Title: Rattus norvegicus Mobp (Myelin-associated oligodendrocyte basic protein)

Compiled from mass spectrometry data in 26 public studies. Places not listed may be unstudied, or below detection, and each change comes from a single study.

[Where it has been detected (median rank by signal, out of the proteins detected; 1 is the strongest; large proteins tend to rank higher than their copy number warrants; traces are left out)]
  cerebellar white matter [#320 of 4900 (1 study)]
  cerebral cortex [#370 of 3900 (1 study)]
  trigeminal ganglion [#420 of 4800 (1 study)]
  spinal cord [#550 of 5500 (4 studies, 330 to 2700)]
  nucleus accumbens [#660 of 5900 (2 studies, 460 to 860)]
  medial prefrontal cortex [#810 of 4500 (1 study)]
  cerebellum molecular layer [#1300 of 5100 (1 study)]
  muscle [#740 of 1400 (1 study)]
  lateral septum [#1300 of 3800 (1 study)]
  brain [#1200 of 3300 (7 studies, 200 to 1800)]
  frontal cortex [#1800 of 6700 (1 study)]
  ependymal cells [#750 of 1100 (1 study)]
  hippocampus [#1600 of 4400 (7 studies, 450 to 1900)]
  neocortex [#1700 of 3300 (1 study)]

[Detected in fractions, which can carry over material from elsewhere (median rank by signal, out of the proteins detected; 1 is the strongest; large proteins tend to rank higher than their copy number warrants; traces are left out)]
  hippocampus, synaptoneurosomes [#1000 of 3800 (1 study)]

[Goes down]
  NHE6 knockout vs wild type [hippocampus of 8.5-month-old male rats]: 3x (n=7)

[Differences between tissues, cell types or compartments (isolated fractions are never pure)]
  brain vs liver [Rattus norvegicus]: quantified only in brain (n=3)